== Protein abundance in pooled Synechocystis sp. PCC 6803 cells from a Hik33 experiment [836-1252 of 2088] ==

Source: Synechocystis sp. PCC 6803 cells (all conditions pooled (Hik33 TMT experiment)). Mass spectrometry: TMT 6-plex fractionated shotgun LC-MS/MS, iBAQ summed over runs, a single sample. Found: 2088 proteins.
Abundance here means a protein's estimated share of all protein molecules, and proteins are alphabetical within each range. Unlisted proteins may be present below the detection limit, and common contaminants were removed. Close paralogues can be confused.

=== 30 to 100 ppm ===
ackA (Acetate kinase); adhA (Aldehyde reductase AdhA); aroE (Shikimate dehydrogenase (NADP(+))); bicA (Bicarbonate transporter BicA); bioU ((S)-8-amino-7-oxononanoate synthase BioU); ccaA (Carbonic anhydrase); ccmL (Carboxysome shell vertex protein CcmL); chr1_98110 ([2204467 - 2205369] 3573470 bases); clpB1 (Chaperone protein ClpB 1); clpS (ATP-dependent Clp protease adapter protein ClpS); cpcE (Phycocyanobilin lyase subunit alpha); cpcF (Phycocyanin alpha phycocyanobilin lyase CpcF); cugP (UTP--glucose-1-phosphate uridylyltransferase); dnaJ1 (Chaperone protein DnaJ 1); era (GTPase Era); ffh (Signal recognition particle protein); fmt (Methionyl-tRNA formyltransferase); folD (Bifunctional protein FolD); ftsY (Signal recognition particle receptor FtsY); gatC (Glutamyl-tRNA(Gln) amidotransferase subunit C); gcvP (Glycine dehydrogenase (decarboxylating)); gcvT (Aminomethyltransferase); gmk (Guanylate kinase); hhoA (Putative serine protease HhoA); hisB (Imidazoleglycerol-phosphate dehydratase); hisC (Histidinol-phosphate aminotransferase); hisG (ATP phosphoribosyltransferase); hisS (Histidine--tRNA ligase); ispE (4-diphosphocytidyl-2-C-methyl-D-erythritol kinase).
ispF (2-C-methyl-D-erythritol 2,4-cyclodiphosphate synthase); kaiA (Circadian clock oscillator protein KaiA); ligA (DNA ligase); lpxB (Lipid-A-disaccharide synthase); lpxD (UDP-3-O-acylglucosamine N-acyltransferase); lysS (Lysine--tRNA ligase); malQ (4-alpha-glucanotransferase); minC (Probable septum site-determining protein MinC); mnmE (tRNA modification GTPase MnmE); murC (UDP-N-acetylmuramate--L-alanine ligase); mutM (Formamidopyrimidine-DNA glycosylase); nadA (Quinolinate synthase); nadB (L-aspartate oxidase); nadE (Glutamine-dependent NAD(+) synthetase); nadK1 (NAD kinase 1); ndhB (NAD(P)H-quinone oxidoreductase subunit 2); ndhF (NAD(P)H-quinone oxidoreductase chain 5); nrtC (Nitrate import ATP-binding protein NrtC); ntcA (Global nitrogen regulator); nusB (Transcription antitermination protein NusB); panB (3-methyl-2-oxobutanoate hydroxymethyltransferase); pds (Phytoene dehydrogenase); ppk (Polyphosphate kinase); proA2 (Gamma-glutamyl phosphate reductase 2); pth (Peptidyl-tRNA hydrolase); purK (N5-carboxyaminoimidazole ribonucleotide synthase); purU (Formyltetrahydrofolate deformylase); pyk1 (Pyruvate kinase 1); pyrC' (Probable dihydroorotase-like protein).
queA (S-adenosylmethionine:tRNA ribosyltransferase-isomerase); queD (6-carboxy-5,6,7,8-tetrahydropterin synthase); rimM (Ribosome maturation factor RimM); rne (Ribonuclease E); rnj (Ribonuclease J); rpaA (DNA-binding dual master transcriptional regulator RpaA); rsfS (Ribosomal silencing factor RsfS); rsmG (Ribosomal RNA small subunit methyltransferase G); secY (Protein translocase subunit SecY); sfsA (Sugar fermentation stimulation protein homolog); sll0008 (Sll0008 protein); sll0023 (Sll0023 protein); sll0053; sll0157 (Sll0157 protein); sll0163 (Uncharacterized WD repeat-containing protein sll0163); sll0207; sll0216 (Sll0216 protein); sll0222; sll0236 (Sll0236 protein); sll0244; sll0253 (Sll0253 protein); sll0272 (Sll0272 protein); sll0319 (Sll0319 protein); sll0374; sll0396 (OmpR subfamily); sll0415 (Uncharacterized ABC transporter ATP-binding protein sll0415); sll0431 (Transposase); sll0497 (Sll0497 protein); sll0513 (Sll0513 protein).
sll0524 (Sll0524 protein); sll0553 (Sll0553 protein); sll0558 (Ycf53-like protein); sll0601 (Deaminated glutathione amidase); sll0602 (Sll0602 protein); sll0623 (Sll0623 protein); sll0625 (Sll0625 protein); sll0630 (Sll0630 protein); sll0647 (Sll0647 protein); sll0659 (Sll0659 protein); sll0749 (Sll0749 protein); sll0759 (ABC transporter); sll0783 (Sll0783 protein); sll0813; sll0814 (Sll0814 protein); sll0816 (Uncharacterized oxidoreductase sll0816); sll0828 (Putative amidase); sll0830 (Elongation factor G-like protein); sll0842; sll0860 (Sll0860 protein); sll0895; sll0915; sll0923; sll0931 (Sll0931 protein); sll0936 (Uncharacterized protein sll0936); sll0944 (Uncharacterized protein sll0944); sll0997 (Probable thylakoid lumen protein sll0997); sll1011 (Sll1011 protein); sll1023.
sll1036 (Sll1036 protein); sll1045; sll1049 (Sll1049 protein); sll1071 (Sll1071 protein); sll1072 (Sll1072 protein); sll1080 (Sll1080 protein); sll1150 (Sll1150 protein); sll1178 (Uncharacterized protein sll1178); sll1180; sll1217 (Sll1217 protein); sll1221; sll1224; sll1233 (Sll1233 protein); sll1242 (Uncharacterized methyltransferase sll1242); sll1258 (Sll1258 protein); sll1290 (Uncharacterized ribonuclease sll1290); sll1294; sll1329 (Monophosphatase); sll1343; sll1349; sll1358 (Sll1358 protein); sll1381 (Sll1381 protein); sll1382; sll1395; sll1459 (Putative 5'-nucleotidase alr3139); sll1481 (Sll1481 protein); sll1484; sll1495 (Sll1495 protein); sll1532 (Sll1532 protein).
sll1533; sll1555 (histidine kinase); sll1568 (Fibrillin); sll1613 (Uncharacterized protein sll1613); sll1620 (Sll1620 protein); sll1628 (Sll1628 protein); sll1636; sll1640 (Sll1640 protein); sll1667; sll1673 (histidine kinase); sll1688; sll1773 (Putative quercetin 2,3-dioxygenase sll1773); sll1895 (Uncharacterized protein sll1895); sll1950 (Sll1950 protein); sll1956 (Sll1956 protein); sll1967 (Uncharacterized RNA methyltransferase sll1967); sll2002 (Sll2002 protein); sll5048 (Sll5048 protein); sll5050 (Sll5050 protein); sll6060 (Sll6060 protein); sll7043 (Uncharacterized protein); sll7062 (CRISPR system ring nuclease SSO1393-like domain-containing protein); sll7087 (CRISPR type III-associated protein domain-containing protein); sll8049 (Type I site-specific deoxyribonuclease chain R); slr0023 (Slr0023 protein); slr0056; slr0063; slr0065 (Slr0065 protein); slr0079.
slr0145 (Slr0145 protein); slr0147 (Slr0147 protein); slr0162; slr0171; slr0209 (Slr0209 protein); slr0229 (Uncharacterized oxidoreductase slr0229); slr0233 (Thioredoxin-like protein slr0233); slr0236 (Slr0236 protein); slr0250 (Slr0250 protein); slr0260; slr0298; slr0312 (NarL subfamily); slr0317 (Slr0317 protein); slr0322 (histidine kinase); slr0323; slr0369 ([2365897 - 2369178] 3573470 bases); slr0376 (Slr0376 protein); slr0402 (dITP/XTP pyrophosphatase); slr0416 (Slr0416 protein); slr0420 (Slr0420 protein); slr0427 (CinA-like protein); slr0477; slr0493; slr0502; slr0516 (Uncharacterized protein slr0516); slr0565 (Slr0565 protein); slr0580 (Slr0580 protein); slr0586 (Slr0586 protein); slr0591 (Ribonucleoside-diphosphate reductase subunit beta).
slr0605 (Slr0605 protein); slr0651 (Slr0651 protein); slr0677 (Putative biopolymer transport protein ExbB-like 2); slr0686 (Slr0686 protein); slr0689 (Slr0689 protein); slr0698 (Slr0698 protein); slr0699 (Slr0699 protein); slr0740 (Slr0740 protein); slr0836; slr0862; slr0863 (Metalloprotease slr0863); slr0876 (Slr0876 protein); slr0903 (Uncharacterized protein slr0903); slr0929 (Slr0929 protein); slr0938; slr0984; slr0985; slr0989 (Probable transcriptional regulatory protein slr0989); slr0990 (Slr0990 protein); slr0992 (Putative tRNA (cytidine(34)-2'-O)-methyltransferase); slr1039 (Slr1039 protein); slr1043 (Slr1043 protein); slr1047; slr1067; slr1104 (Slr1104 protein); slr1109; slr1122 (Slr1122 protein); slr1143 (Slr1143 protein); slr1173 (Slr1173 protein).
slr1178 (Slr1178 protein); slr1203 (Slr1203 protein); slr1206 (Slr1206 protein); slr1208 (Short-chain alcohol dehydrogenase family); slr1209 (Slr1209 protein); slr1210 (Slr1210 protein); slr1216; slr1232 (Slr1232 protein); slr1258 (Slr1258 protein); slr1261 (Uncharacterized protein slr1261); slr1272 (Slr1272 protein); slr1277; slr1340 (Slr1340 protein); slr1353 (Uncharacterized protein slr1353); slr1416; slr1435; slr1438 (Slr1438 protein); slr1472 (Slr1472 protein); slr1519; slr1537 (Slr1537 protein); slr1557 (Slr1557 protein); slr1562 (Probable glutaredoxin slr1562); slr1613 (Slr1613 protein); slr1629 (Uncharacterized RNA pseudouridine synthase slr1629); slr1648 (Slr1648 protein); slr1686 (Slr1686 protein); slr1687 (Slr1687 protein); slr1704 (Slr1704 protein); slr1724 (Slr1724 protein).
slr1744; slr1748 (Slr1748 protein); slr1772 (Slr1772 protein); slr1815 (Slr1815 protein); slr1818 (Slr1818 protein); slr1869 (Slr1869 protein); slr1880 (Slr1880 protein); slr1881; slr1923 (Slr1923 protein); slr1931 (Slr1931 protein); slr1933; slr1944 (Slr1944 protein); slr1951 (Slr1951 protein); slr1962 (Slr1962 protein); slr2000 (Slr2000 protein); slr2018 (Slr2018 protein); slr2024 (CheY subfamily); slr2032; slr2053 (Slr2053 protein); slr2059 (Ferredoxin); slr2074; slr2081; slr2084 (Slr2084 protein); slr2100 (Regulatory components of sensory transduction system); slr2105 (Slr2105 protein); slr2125 (Slr2125 protein); slr2131 (Cation or drug efflux system protein); slr5058 (Slr5058 protein); slr5105 (Plasmid partitioning protein).
slr6001 ([108 - 3050] Synechocystis sp. PCC 6803 plasmid pSYSX DNA, complete sequence); slr6100 (Slr6100 protein); slr6101 (Slr6101 protein); slr7024 (Slr7024 protein); slr8015 (ParA family plasmid partitioning protein); slr8030 (Slr8030 protein); smpB (SsrA-binding protein); ssl0318; ssl2009 (Thylakoid membrane protein ssl2009); ssl2733 (Ssl2733 protein); ssl2814; ssl3364 (Ssl3364 protein); ssl6035 (Ssl6035 protein); ssr1114 (Ssr1114 protein); ssr1238; ssr1256 (Ssr1256 protein); ssr1527 (Molybdopterin synthase sulfur carrier subunit); ssr1698 (Ssr1698 protein); ssr2554 (Ssr2554 protein); ssr2781 (Ssr2781 protein); ssr2857 (Ssr2857 protein); ssr3341 (Ssr3341 protein); ssr3402 (Uncharacterized protein ssr3402); stpA (Glucosylglycerol-phosphate phosphatase); suhB (Inositol-1-monophosphatase); surE (5'-nucleotidase SurE); tmk (Thymidylate kinase); trpC (Indole-3-glycerol phosphate synthase); tsaE (tRNA threonylcarbamoyladenosine biosynthesis protein TsaE).
txlA (Thiol:disulfide interchange protein TxlA homolog); ureB (Urease subunit beta).

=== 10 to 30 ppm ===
btpA (Photosystem I biogenesis protein BtpA); cbiX (Sirohydrochlorin cobaltochelatase); ccmP (Carboxysome shell protein CcmP); clpX (ATP-dependent Clp protease ATP-binding subunit ClpX); coaE (Dephospho-CoA kinase); csd (Probable cysteine desulfurase); cysE (Serine acetyltransferase); fni (Isopentenyl-diphosphate delta-isomerase); gloB (Hydroxyacylglutathione hydrolase); gmhA (Phosphoheptose isomerase); isiB (Flavodoxin).
kaiB2 (Circadian clock protein KaiB2); murA (UDP-N-acetylglucosamine 1-carboxyvinyltransferase); narB (Nitrate reductase); pfkA1 (ATP-dependent 6-phosphofructokinase 1); phaE (Poly(3-hydroxyalkanoate) polymerase subunit PhaE); phaP (Phasin PhaP); purM (Phosphoribosylformylglycinamidine cyclo-ligase); pyrB (Aspartate carbamoyltransferase catalytic subunit); queF (NADPH-dependent 7-cyano-7-deazaguanine reductase); recR (Recombination protein RecR); secF (Protein translocase subunit SecF).
sll0033 (prolycopene isomerase); sll0043 (histidine kinase); sll0066 (Sll0066 protein); sll0176 (Sll0176 protein); sll0394 (Sll0394 protein); sll0436 (Sll0436 protein); sll0446 (Sll0446 protein); sll0572 (Sll0572 protein); sll0575; sll0595 (Sll0595 protein); sll0639 (Sll0639 protein).
sll0640 (Uncharacterized transporter sll0640); sll0645 (Sll0645 protein); sll1064 (Sll1064 protein); sll1226; sll1239 (Sll1239 protein); sll1538; sll1542 (Sll1542 protein); sll1571 (Sll1571 protein); sll1634 (Sll1634 protein); sll1660 (Sll1660 protein); sll1662.
sll1692 (Sll1692 protein); sll1737 (Tic20 family protein); sll1866 (L-threonylcarbamoyladenylate synthase); sll1888 (Circadian input-output histidine kinase CikA); sll1913 (Sll1913 protein); sll1925 (Sll1925 protein); sll5026 (Sll5026 protein); sll5033 (Sll5033 protein); sll5066 (Sll5066 protein); sll7028 (Sll7028 protein); sll7033 (Sll7033 protein).
slr0007 (Slr0007 protein); slr0021 (Putative protease slr0021); slr0110 (Slr0110 protein); slr0120; slr0168 (Slr0168 protein); slr0216; slr0239; slr0251 (ABC transporter); slr0325 (Slr0325 protein); slr0366 (Slr0366 protein); slr0380 (Slr0380 protein).
slr0440 (Slr0440 protein); slr0467; slr0480; slr0666 (Slr0666 protein); slr0727 (Slr0727 protein); slr0773 (Slr0773 protein); slr0869 (Slr0869 protein); slr0885 (Slr0885 protein); slr1035 (Slr1035 protein); slr1064; slr1166 (Slr1166 protein).
slr1194 (Slr1194 protein); slr1239; slr1302 (Slr1302 protein); slr1378 (Slr1378 protein); slr1434; slr1448; slr1534 (Putative carboxypeptidase slr1534); slr1739 (Photosystem II reaction center Psb28 protein); slr1752 (Slr1752 protein); slr2017 (Slr2017 protein); slr5088 (Slr5088 protein).
slr8023 (Carboxylic ester hydrolase); sml0011; spkD (Serine/threonine-protein kinase D); ssl0467 (Ssl0467 protein); ssl1464 (Ssl1464 protein); ssl1911 (Ssl1911 protein); thiO/thiG (Bifunctional protein ThiO/ThiG); uvrB (UvrABC system protein B).